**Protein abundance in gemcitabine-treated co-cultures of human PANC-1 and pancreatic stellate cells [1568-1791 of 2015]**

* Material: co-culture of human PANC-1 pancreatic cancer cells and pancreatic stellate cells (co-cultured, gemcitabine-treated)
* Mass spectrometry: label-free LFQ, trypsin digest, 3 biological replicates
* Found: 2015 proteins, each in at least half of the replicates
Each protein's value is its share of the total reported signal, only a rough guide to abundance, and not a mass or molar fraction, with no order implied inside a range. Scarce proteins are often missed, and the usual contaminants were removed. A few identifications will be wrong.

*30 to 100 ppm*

| gene | description |
| --- | --- |
| AAK1 | AP2-associated protein kinase 1 |
| ABR | Active breakpoint cluster region-related protein |
| ACAD9 | Complex I assembly factor ACAD9, mitochondrial |
| ACSL4 | Long-chain-fatty-acid--CoA ligase 4 |
| ACYP1 | Acylphosphatase-1 |
| ADD3 | Gamma-adducin |
| AFDN | Afadin |
| AGFG1 | Arf-GAP domain and FG repeat-containing protein 1 |
| ALDH4A1 | Delta-1-pyrroline-5-carboxylate dehydrogenase, mitochondrial |
| ANK3 | Ankyrin-3 |
| AP1G1 | AP-1 complex subunit gamma-1 |
| AP1M1 | AP-1 complex subunit mu-1 |
| AP3M1 | AP-3 complex subunit mu-1 |
| AP3S1 | AP-3 complex subunit sigma-1 |
| ARHGAP17 | Rho GTPase-activating protein 17 |
| ARHGAP29 | Rho GTPase-activating protein 29 |
| ARL6IP1 | ADP-ribosylation factor-like protein 6-interacting protein 1 |
| ASAP2/ASAP1 | Arf-GAP with SH3 domain, ANK repeat and PH domain-containing protein 2 |
| ASL | Argininosuccinate lyase |
| ASPH | Aspartyl/asparaginyl beta-hydroxylase |
| ATG3 | Ubiquitin-like-conjugating enzyme ATG3 |
| ATG7 | Ubiquitin-like modifier-activating enzyme ATG7 |
| ATP6V1H | V-type proton ATPase subunit H |
| BCAT1 | Branched-chain-amino-acid aminotransferase, cytosolic |
| BCL10 | B-cell lymphoma/leukemia 10 |
| BIN1 | Myc box-dependent-interacting protein 1 |
| BRK1 | Protein BRICK1 |
| BUD31 | Protein BUD31 homolog |
| CBL | E3 ubiquitin-protein ligase CBL |
| CCDC124 | Coiled-coil domain-containing protein 124 |
| CDC5L | Cell division cycle 5-like protein |
| CDK5 | Cyclin-dependent kinase 5 |
| CDK6 | Cyclin-dependent kinase 6 |
| CEP43 | Centrosomal protein 43 |
| CHURC1 | Protein Churchill |
| CLPX | ATP-dependent clpX-like chaperone, mitochondrial |
| CLUH | Clustered mitochondria protein homolog |
| CMC4 | Cx9C motif-containing protein 4 |
| CNOT3 | CCR4-NOT transcription complex subunit 3 |
| COA4 | Cytochrome c oxidase assembly factor 4 homolog, mitochondrial |
| COLGALT1 | Procollagen galactosyltransferase 1 |
| COMT | Catechol O-methyltransferase |
| COPG2 | Coatomer subunit gamma-2 |
| CPSF7 | Cleavage and polyadenylation specificity factor subunit 7 |
| CRLF3 | Cytokine receptor-like factor 3 |
| CTBP2 | C-terminal-binding protein 2 |
| CUL2 | Cullin-2 |
| CUTC | Copper homeostasis protein cutC homolog |
| CWC15 | Spliceosome-associated protein CWC15 homolog |
| CYB5B | Cytochrome b5 type B |
| DARS2 | Aspartate--tRNA ligase, mitochondrial |
| DCTN6 | Dynactin subunit 6 |
| DDX19A/DDX19B | ATP-dependent RNA helicase DDX19A |
| DDX23 | Probable ATP-dependent RNA helicase DDX23 |
| DIABLO | Diablo IAP-binding mitochondrial protein |
| DNMT1 | DNA (cytosine-5)-methyltransferase 1 |
| DPP9 | Dipeptidyl peptidase 9 |
| EEF1E1 | Eukaryotic translation elongation factor 1 epsilon-1 |
| EIF2B4 | Translation initiation factor eIF2B subunit delta |
| EIF4G3 | Eukaryotic translation initiation factor 4 gamma 3 |
| ELAC2 | Zinc phosphodiesterase ELAC protein 2 |
| ENY2 | Transcription and mRNA export factor ENY2 |
| FAHD2A/FAHD2B | Oxaloacetate tautomerase FAHD2A, mitochondrial |
| FHL3 | Four and a half LIM domains protein 3 |
| FKBP5 | Peptidyl-prolyl cis-trans isomerase FKBP5 |
| GATD1 | Glutamine amidotransferase-like class 1 domain-containing protein 1 |
| GBF1 | Golgi-specific brefeldin A-resistance guanine nucleotide exchange factor 1 |
| GIGYF2 | GRB10-interacting GYF protein 2 |
| GLA | Alpha-galactosidase A |
| GNPNAT1 | Glucosamine 6-phosphate N-acetyltransferase |
| GOLGA3 | Golgin subfamily A member 3 |
| GOPC | Golgi-associated PDZ and coiled-coil motif-containing protein |
| GSTM1/GSTM4 | Glutathione S-transferase Mu 1 |
| GUK1 | Guanylate kinase |
| HEXA | Beta-hexosaminidase subunit alpha |
| HMBS | Porphobilinogen deaminase |
| HMCES | Abasic site processing protein HMCES |
| HMGCS1 | Hydroxymethylglutaryl-CoA synthase, cytoplasmic |
| HNRNPLL | Heterogeneous nuclear ribonucleoprotein L-like |
| HNRNPUL2 | Heterogeneous nuclear ribonucleoprotein U-like protein 2 |
| HSPA14 | Heat shock 70 kDa protein 14 |
| HTATIP2 | Protein HTATIP2 |
| IAH1 | Isoamyl acetate-hydrolyzing esterase 1 homolog |
| ICAM1 | Intercellular adhesion molecule 1 |
| IFI35 | Interferon-induced 35 kDa protein |
| IFT27 | Intraflagellar transport protein 27 homolog |
| IGF2BP1 | Insulin-like growth factor 2 mRNA-binding protein 1 |
| IGF2BP2 | Insulin-like growth factor 2 mRNA-binding protein 2 |
| IGF2R | Cation-independent mannose-6-phosphate receptor |
| IGFBP7 | Insulin-like growth factor-binding protein 7 |
| ISCU | Iron-sulfur cluster assembly enzyme ISCU |
| ITGA3 | Integrin alpha-3 |
| KIAA1143 | Uncharacterized protein KIAA1143 |
| KIF11 | Kinesin-like protein KIF11 |
| KIF2A | Kinesin-like protein KIF2A |
| KIF3B | Kinesin-like protein KIF3B |
| KLC2 | Kinesin light chain 2 |
| LANCL1 | Glutathione S-transferase LANCL1 |
| LARP1 | La-related protein 1 |
| LMCD1 | LIM and cysteine-rich domains protein 1 |
| MACROD1 | ADP-ribose glycohydrolase MACROD1 |
| MAGED2 | Melanoma-associated antigen D2 |
| MAP1A | Microtubule-associated protein 1A |
| MAP1LC3B/MAP1LC3B2 | Microtubule-associated protein 1 light chain 3 beta |
| MCRIP1 | Mapk-regulated corepressor-interacting protein 1 |
| MICAL1 | [F-actin]-monooxygenase MICAL1 |
| MPI | Mannose-6-phosphate isomerase |
| MPST | 3-mercaptopyruvate sulfurtransferase |
| MRPL27 | Large ribosomal subunit protein bL27m |
| MRPL28 | Large ribosomal subunit protein bL28m |
| MRPL43 | Large ribosomal subunit protein mL43 |
| MRPL44 | Large ribosomal subunit protein mL44 |
| MRPL45 | Large ribosomal subunit protein mL45 |
| MRPL46 | Large ribosomal subunit protein mL46 |
| MRPL49 | Large ribosomal subunit protein mL49 |
| MRPS22 | Small ribosomal subunit protein mS22 |
| MRPS23 | Small ribosomal subunit protein mS23 |
| MRPS25 | Small ribosomal subunit protein mS25 |
| MRPS31 | Small ribosomal subunit protein mS31 |
| MRPS5 | Small ribosomal subunit protein uS5m |
| MRPS9 | Small ribosomal subunit protein uS9m |
| MSRB3 | Methionine-R-sulfoxide reductase B3 |
| MTHFS | 5-formyltetrahydrofolate cyclo-ligase |
| MVD | Diphosphomevalonate decarboxylase |
| MYO18A | Unconventional myosin-XVIIIa |
| MYPN | Myopalladin |
| NCAPD2 | Condensin complex subunit 1 |
| NCAPH | Condensin complex subunit 2 |
| NDRG1 | Protein NDRG1 |
| NDRG3 | Protein NDRG3 |
| NECAP2 | Adaptin ear-binding coat-associated protein 2 |
| NHERF2 | Na(+)/H(+) exchange regulatory cofactor NHE-RF2 |
| NOP58 | Nucleolar protein 58 |
| NOSIP | Nitric oxide synthase-interacting protein |
| NUBP1 | Cytosolic Fe-S cluster assembly factor NUBP1 |
| NUDCD1 | NudC domain-containing protein 1 |
| NUP58 | Nucleoporin p58/p45 |
| NUP93 | Nuclear pore complex protein Nup93 |
| NUP98 | Nuclear pore complex protein Nup98-Nup96 |
| NXN | Nucleoredoxin |
| OPTN | Optineurin |
| OSBP | Oxysterol-binding protein 1 |
| PARN | Poly(A)-specific ribonuclease PARN |
| PARP4 | Protein mono-ADP-ribosyltransferase PARP4 |
| PDCL3 | Phosducin-like protein 3 |
| PDRG1 | p53 and DNA damage-regulated protein 1 |
| PIP4K2A | Phosphatidylinositol 5-phosphate 4-kinase type-2 alpha |
| PITHD1 | PITH domain-containing protein 1 |
| PKN2 | Serine/threonine-protein kinase N2 |
| PLBD2 | Putative phospholipase B-like 2 |
| POLR1C | DNA-directed RNA polymerases I and III subunit RPAC1 |
| POLR2B | DNA-directed RNA polymerase II subunit RPB2 |
| POLR2C | DNA-directed RNA polymerase II subunit RPB3 |
| POLR2H | DNA-directed RNA polymerases I, II, and III subunit RPABC3 |
| PPIE | Peptidyl-prolyl cis-trans isomerase E |
| PRCP | Lysosomal Pro-X carboxypeptidase |
| PREPL | Prolyl endopeptidase-like |
| PRKAA1 | 5'-AMP-activated protein kinase catalytic subunit alpha-1 |
| PRPS2 | Ribose-phosphate pyrophosphokinase 2 |
| PRPSAP2 | Phosphoribosyl pyrophosphate synthase-associated protein 2 |
| PSIP1 | PC4 and SFRS1-interacting protein |
| PSMG4 | Proteasome assembly chaperone 4 |
| PTGES2 | Prostaglandin E synthase 2 |
| RAB2A | Ras-related protein Rab-2A |
| RAE1 | mRNA export factor RAE1 |
| RAI14 | Ankycorbin |
| RALA | Ras-related protein Ral-A |
| RANBP3 | Ran-binding protein 3 |
| RBM39 | RNA-binding protein 39 |
| RCN3 | Reticulocalbin-3 |
| RFC2 | Replication factor C subunit 2 |
| RHOG | Rho-related GTP-binding protein RhoG |
| RHPN2/RHPN2P1 | Rhophilin-2 |
| RNF213 | E3 ubiquitin-protein ligase RNF213 |
| RNF214 | RING finger protein 214 |
| RNMT | mRNA cap guanine-N(7) methyltransferase |
| RPL37 | Large ribosomal subunit protein eL37 |
| RPS6KA3 | Ribosomal protein S6 kinase alpha-3 |
| RTF1 | RNA polymerase-associated protein RTF1 homolog |
| RWDD1 | RWD domain-containing protein 1 |
| SART3 | Spliceosome associated factor 3, U4/U6 recycling protein |
| SDF2L1 | Stromal cell-derived factor 2-like protein 1 |
| SEPHS1 | Selenide, water dikinase 1 |
| SEPTIN6 | Septin-6 |
| SEPTIN8 | Septin-8 |
| SLC3A2 | Amino acid transporter heavy chain SLC3A2 |
| SMNDC1 | Survival of motor neuron-related-splicing factor 30 |
| SPATS2L | SPATS2-like protein |
| SPC24 | Kinetochore protein Spc24 |
| SSU72 | RNA polymerase II subunit A C-terminal domain phosphatase SSU72 |
| STK39 | STE20/SPS1-related proline-alanine-rich protein kinase |
| TBC1D15 | TBC1 domain family member 15 |
| TCEAL1 | Transcription elongation factor A protein-like 1 |
| TFAM | Transcription factor A, mitochondrial |
| THOC5 | THO complex subunit 5 |
| TIGAR | Fructose-2,6-bisphosphatase TIGAR |
| TIMM9 | Mitochondrial import inner membrane translocase subunit Tim9 |
| TKFC | Triokinase/FMN cyclase |
| TOMM34 | Mitochondrial import receptor subunit TOM34 |
| TRIM47 | E3 ubiquitin-protein ligase TRIM47 |
| TRIP12 | E3 ubiquitin-protein ligase TRIP12 |
| TST | Thiosulfate sulfurtransferase |
| TUBG1/TUBG2 | Tubulin gamma-1 chain |
| UBAP2 | Ubiquitin-associated protein 2 |
| UBE2C | Ubiquitin-conjugating enzyme E2 C |
| UBE2D3/UBE2D2 | Ubiquitin-conjugating enzyme E2 D3 |
| UBE2G1 | Ubiquitin-conjugating enzyme E2 G1 |
| UBE2T | Ubiquitin-conjugating enzyme E2 T |
| UBR7 | Putative E3 ubiquitin-protein ligase UBR7 |
| UROD | Uroporphyrinogen decarboxylase |
| USP39 | Ubiquitin carboxyl-terminal hydrolase 39 |
| USP9X/USP9Y | Ubiquitin carboxyl-terminal hydrolase 9X |
| VAMP8 | Vesicle-associated membrane protein 8 |
| VPS4A | Vacuolar protein sorting-associated protein 4A |
| VRK1 | Serine/threonine-protein kinase VRK1 |
| WASF2 | Actin-binding protein WASF2 |
| WASL | Actin nucleation-promoting factor WASL |
| WTAP | Pre-mRNA-splicing regulator WTAP |
| WWTR1 | WW domain-containing transcription regulator protein 1 |
| XRCC4 | DNA repair protein XRCC4 |
| YTHDF3/YTHDF1 | YTH domain-containing family protein 3 |
| YY1/YY2 | Transcriptional repressor protein YY1 |
| ZC3HAV1 | Zinc finger CCCH-type antiviral protein 1 |
| ZNF185 | Zinc finger protein 185 |